**Globin (SCO2671) in Streptomyces coelicolor**

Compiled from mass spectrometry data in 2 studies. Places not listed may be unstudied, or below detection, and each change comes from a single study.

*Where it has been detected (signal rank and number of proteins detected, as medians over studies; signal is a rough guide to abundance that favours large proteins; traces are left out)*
  cultured cells [no. 750 of 1500 (1 study)]

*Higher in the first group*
  strain 2H1I vs wild type, in Streptomyces coelicolor colonies grown on SFM agar: quantified only in 2H1I (n=3)
  strain 8H1B vs wild type, in Streptomyces coelicolor colonies grown on SFM agar: quantified only in 8H1B (n=3)
  strain 9H1B vs wild type, in Streptomyces coelicolor colonies grown on SFM agar: quantified only in 9H1B (n=3)
  atrA overexpression vs empty vector, both in scbA deletion strain, 27 h, in Streptomyces coelicolor A3(2) scbA deletion strains grown on solid 79NG medium: 2.1-fold (n=3)